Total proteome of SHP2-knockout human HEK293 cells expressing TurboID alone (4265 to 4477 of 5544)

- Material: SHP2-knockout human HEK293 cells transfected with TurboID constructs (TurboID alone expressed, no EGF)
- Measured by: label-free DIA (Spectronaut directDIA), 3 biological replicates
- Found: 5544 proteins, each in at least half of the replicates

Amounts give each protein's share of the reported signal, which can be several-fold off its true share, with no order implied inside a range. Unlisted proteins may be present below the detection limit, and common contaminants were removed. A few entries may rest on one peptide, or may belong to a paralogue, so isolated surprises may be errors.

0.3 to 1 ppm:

| gene | protein name |
| --- | --- |
| ALAD | Delta-aminolevulinic acid dehydratase |
| BPNT2 | Golgi-resident adenosine 3',5'-bisphosphate 3'-phosphatase |
| CARNMT1 | Carnosine N-methyltransferase |
| CPPED1 | Serine/threonine-protein phosphatase CPPED1 |
| ERAP2 | Endoplasmic reticulum aminopeptidase 2 |
| HERPUD1 | Homocysteine-responsive endoplasmic reticulum-resident ubiquitin-like domain member 1 protein |
| HSPA14 | Heat shock 70 kDa protein 14 |
| LMBR1 | Limb region 1 protein homolog |
| MORC3 | MORC family CW-type zinc finger protein 3 |
| NFYC | Nuclear transcription factor Y subunit gamma |
| PDLIM7 | PDZ and LIM domain protein 7 |
| PPHLN1 | Periphilin-1 |
| PTGR3 | Prostaglandin reductase 3 |
| QRSL1 | Glutamyl-tRNA(Gln) amidotransferase subunit A, mitochondrial |
| RAB6B | Ras-related protein Rab-6B |
| REL | Proto-oncogene c-Rel |
| RGPD1 | RANBP2-like and GRIP domain-containing protein 1 |
| SPRYD7 | SPRY domain-containing protein 7 |
| TBC1D24 | TBC1 domain family member 24 |
| ZNF146 | Zinc finger protein OZF |
| ZNF687 | Zinc finger protein 687 |

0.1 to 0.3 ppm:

| gene | protein |
| --- | --- |
| A0A0U1RQK0 | Septin-7 |
| AFG1L | AFG1-like ATPase |
| AFG2A | ATPase family gene 2 protein homolog A |
| AKR1C2 | Aldo-keto reductase family 1 member C2 |
| ALG2 | Alpha-1,3/1,6-mannosyltransferase ALG2 |
| APAF1 | Apoptotic protease-activating factor 1 |
| ARL8A | ADP-ribosylation factor-like protein 8A |
| ASAP1 | Arf-GAP with SH3 domain, ANK repeat and PH domain-containing protein 1 |
| ATF1 | Cyclic AMP-dependent transcription factor ATF-1 |
| ATP7B | Copper-transporting ATPase 2 |
| BET1 | BET1 homolog |
| BNIP1 | Vesicle transport protein SEC20 |
| BNIP2/ATCAY | BCL2/adenovirus E1B 19 kDa protein-interacting protein 2 |
| CARD19 | Caspase recruitment domain-containing protein 19 |
| CASP9 | Caspase-9 |
| CCDC186 | Coiled-coil domain-containing protein 186 |
| CCDC97 | Coiled-coil domain-containing protein 97 |
| CD109 | CD109 antigen |
| CEP44 | Centrosomal protein of 44 kDa |
| CFAP298 | Cilia- and flagella-associated protein 298 |
| CHAMP1 | Chromosome alignment-maintaining phosphoprotein 1 |
| CNIH1 | Protein cornichon homolog 1 |
| COMMD4 | COMM domain-containing protein 4 |
| CPS1 | Carbamoyl-phosphate synthase [ammonia], mitochondrial |
| CRAT | Carnitine O-acetyltransferase |
| CREM | cAMP-responsive element modulator |
| CSNK1G3 | Casein kinase I isoform gamma-3 |
| D2HGDH | D-2-hydroxyglutarate dehydrogenase, mitochondrial |
| DCP2 | m7GpppN-mRNA hydrolase |
| DHX33 | ATP-dependent RNA helicase DHX33 |
| DIABLO | Diablo IAP-binding mitochondrial protein |
| DOLPP1 | Dolichyldiphosphatase 1 |
| DUS1L | tRNA-dihydrouridine(16/17) synthase [NAD(P)(+)]-like |
| DUS2 | tRNA-dihydrouridine(20) synthase [NAD(P)+]-like |
| DUSP9 | Dual specificity protein phosphatase 9 |
| DYNC2I2 | Cytoplasmic dynein 2 intermediate chain 2 |
| ECE1 | Endothelin-converting enzyme 1 |
| EIF2B4 | Translation initiation factor eIF-2B subunit delta |
| ENDOD1 | Endonuclease domain-containing 1 protein |
| EPS8L1 | Epidermal growth factor receptor kinase substrate 8-like protein 1 |
| EVPL | Envoplakin |
| FADS1 | Acyl-CoA (8-3)-desaturase |
| FAM120C | Constitutive coactivator of PPAR-gamma-like protein 2 |
| FAM193A | Protein FAM193A |
| FAM210A | Protein FAM210A |
| FAM241B | Protein FAM241B |
| FAM50B | Protein FAM50B |
| FASTK | Fas-activated serine/threonine kinase |
| FBXO28 | F-box only protein 28 |
| FHIP2A | FHF complex subunit HOOK interacting protein 2A |
| FKBP7 | Peptidyl-prolyl cis-trans isomerase FKBP7 |
| FOCAD | Focadhesin |
| GAK | Cyclin-G-associated kinase |
| GAP43 | Neuromodulin |
| GAS6 | Growth arrest-specific protein 6 |
| GBA2 | Non-lysosomal glucosylceramidase |
| GDAP2 | Ganglioside-induced differentiation-associated protein 2 |
| GGA2 | ADP-ribosylation factor-binding protein GGA2 |
| GINS4 | DNA replication complex GINS protein SLD5 |
| GLS2 | Glutaminase liver isoform, mitochondrial |
| GLTP | Glycolipid transfer protein |
| GPC4 | Glypican-4 |
| GRK2 | Beta-adrenergic receptor kinase 1 |
| GRPEL2 | GrpE protein homolog 2, mitochondrial |
| GSDME | Gasdermin-E |
| HACL1 | 2-hydroxyacyl-CoA lyase 1 |
| HGSNAT | Heparan-alpha-glucosaminide N-acetyltransferase |
| HIC2 | Hypermethylated in cancer 2 protein |
| HLA-DRB1 | HLA class II histocompatibility antigen, DRB1 beta chain |
| HMCES | Abasic site processing protein HMCES |
| HOMER1 | Homer protein homolog 1 |
| IFI30 | Gamma-interferon-inducible lysosomal thiol reductase |
| IFT70A/IFT70B | Intraflagellar transport protein 70A |
| IMPACT | Protein IMPACT |
| ING1 | Inhibitor of growth protein 1 |
| IQGAP3 | Ras GTPase-activating-like protein IQGAP3 |
| ITPR1 | Inositol 1,4,5-trisphosphate-gated calcium channel ITPR1 |
| IVL | Involucrin |
| JAK1 | Tyrosine-protein kinase JAK1 |
| KCTD5 | BTB/POZ domain-containing protein KCTD5 |
| LAMA2 | Laminin subunit alpha-2 |
| LIMD2 | LIM domain-containing protein 2 |
| LYRM2 | LYR motif-containing protein 2 |
| MAEA | E3 ubiquitin-protein transferase MAEA |
| MAL2 | Protein MAL2 |
| MAPK8IP3 | C-Jun-amino-terminal kinase-interacting protein 3 |
| MAPT | Microtubule-associated protein tau |
| MCRIP1 | Mapk-regulated corepressor-interacting protein 1 |
| MDC1 | Mediator of DNA damage checkpoint protein 1 |
| MDK | Midkine |
| MED18 | Mediator of RNA polymerase II transcription subunit 18 |
| MED8 | Mediator of RNA polymerase II transcription subunit 8 |
| METTL26 | Methyltransferase-like 26 |
| MGA | MAX gene-associated protein |
| MICAL2 | [F-actin]-monooxygenase MICAL2 |
| MIEF1 | Mitochondrial ribosome and complex I assembly factor AltMIEF1 |
| MINK1 | Misshapen-like kinase 1 |
| MOXD1 | DBH-like monooxygenase protein 1 |
| MVB12A | Multivesicular body subunit 12A |
| MVK | Mevalonate kinase |
| MYCBP2 | E3 ubiquitin-protein ligase MYCBP2 |
| NAA35 | N-alpha-acetyltransferase 35, NatC auxiliary subunit |
| NCKIPSD | NCK-interacting protein with SH3 domain |
| NHEJ1 | Non-homologous end-joining factor 1 |
| NIBAN2 | Protein Niban 2 |
| NPAS1 | Neuronal PAS domain-containing protein 1 |
| NSMCE1 | Non-structural maintenance of chromosomes element 1 homolog |
| NUDT12 | NAD-capped RNA hydrolase NUDT12 |
| NUDT16/NUDT16L1 | U8 snoRNA-decapping enzyme |
| NUDT4 | Diphosphoinositol polyphosphate phosphohydrolase 2 |
| OPTN | Optineurin |
| OTUD7B | OTU domain-containing protein 7B |
| PANK2 | Pantothenate kinase 2, mitochondrial |
| PCF11 | Pre-mRNA cleavage complex 2 protein Pcf11 |
| PCGF3 | Polycomb group RING finger protein 3 |
| PCGF5 | Polycomb group RING finger protein 5 |
| PHKG2 | Phosphorylase b kinase gamma catalytic chain, liver/testis isoform |
| PIK3C3 | Phosphatidylinositol 3-kinase catalytic subunit type 3 |
| PPCS | Phosphopantothenate--cysteine ligase |
| PPP1R12C | Protein phosphatase 1 regulatory subunit 12C |
| PPP1R2 | Protein phosphatase inhibitor 2 |
| PRMT6 | Protein arginine N-methyltransferase 6 |
| PSTPIP2 | Proline-serine-threonine phosphatase-interacting protein 2 |
| PTP4A1 | Protein tyrosine phosphatase type IVA 1 |
| PUSL1 | tRNA pseudouridine synthase-like 1 |
| PXN | Paxillin |
| PYGO2 | Pygopus homolog 2 |
| R3HCC1L | Coiled-coil domain-containing protein R3HCC1L |
| RARS2 | Probable arginine--tRNA ligase, mitochondrial |
| RBM6 | RNA-binding protein 6 |
| RCHY1 | RING finger and CHY zinc finger domain-containing protein 1 |
| RIOK1 | Serine/threonine-protein kinase RIO1 |
| RNF10 | E3 ubiquitin-protein ligase RNF10 |
| RPL7L1 | Ribosomal protein uL30-like |
| RPS6KB2 | Ribosomal protein S6 kinase beta-2 |
| RRP15 | RRP15-like protein |
| RSF1 | Remodeling and spacing factor 1 |
| S100A14 | Protein S100-A14 |
| S1PR2 | Sphingosine 1-phosphate receptor 2 |
| SAMD9 | Sterile alpha motif domain-containing protein 9 |
| SARM1 | NAD(+) hydrolase SARM1 |
| SDR39U1 | Epimerase family protein SDR39U1 |
| SELENOK | Selenoprotein K |
| SFT2D3 | Vesicle transport protein SFT2C |
| SH3GL3 | Endophilin-A3 |
| SH3PXD2A | SH3 and PX domain-containing protein 2A |
| SHPK | Sedoheptulokinase |
| SIAE | Sialate O-acetylesterase |
| SINHCAF | SIN3-HDAC complex-associated factor |
| SLC18B1 | MFS-type transporter SLC18B1 |
| SLC29A2 | Equilibrative nucleoside transporter 2 |
| SLC30A9 | Proton-coupled zinc antiporter SLC30A9, mitochondrial |
| SMG6 | Telomerase-binding protein EST1A |
| SNTB1 | Beta-1-syntrophin |
| SPAG1 | Sperm-associated antigen 1 |
| SPATS2L | SPATS2-like protein |
| SPECC1 | Cytospin-B |
| STX18 | Syntaxin-18 |
| STX6 | Syntaxin-6 |
| SUMO3 | Small ubiquitin-related modifier 3 |
| SUPT7L | STAGA complex 65 subunit gamma |
| TAOK1 | Serine/threonine-protein kinase TAO1 |
| TBP | TATA-box-binding protein |
| TIMM22 | Mitochondrial import inner membrane translocase subunit Tim22 |
| TIMM8B | Mitochondrial import inner membrane translocase subunit Tim8 B |
| TLCD4 | TLC domain-containing protein 4 |
| TMEM260 | Protein O-mannosyl-transferase TMEM260 |
| TPPP | Tubulin polymerization-promoting protein |
| TRAF6 | TNF receptor-associated factor 6 |
| TRIOBP | TRIO and F-actin-binding protein |
| TRMT11 | tRNA (guanine(10)-N(2))-methyltransferase TRMT11 |
| TRNT1 | CCA tRNA nucleotidyltransferase 1, mitochondrial |
| TRO | Trophinin |
| TSC22D2 | TSC22 domain family protein 2 |
| UBE4B | Ubiquitin conjugation factor E4 B |
| UBXN8 | UBX domain-containing protein 8 |
| UNC119 | Protein unc-119 homolog A |
| UQCRH | Cytochrome b-c1 complex subunit 6, mitochondrial |
| URI1 | Unconventional prefoldin RPB5 interactor 1 |
| UTP23 | rRNA-processing protein UTP23 homolog |
| VLDLR | Very low-density lipoprotein receptor |
| VPS13C | Intermembrane lipid transfer protein VPS13C |
| WDR45B | WD repeat domain phosphoinositide-interacting protein 3 |
| WDR6 | tRNA (34-2'-O)-methyltransferase regulator WDR6 |
| WDR70 | WD repeat-containing protein 70 |
| WWOX | WW domain-containing oxidoreductase |
| YAP1 | Transcriptional coactivator YAP1 |
| YTHDC1 | YTH domain-containing protein 1 |
| ZDHHC5 | Palmitoyltransferase ZDHHC5 |
| ZNF330 | Zinc finger protein 330 |
| ZNF428 | Zinc finger protein 428 |
| ZNF579 | Zinc finger protein 579 |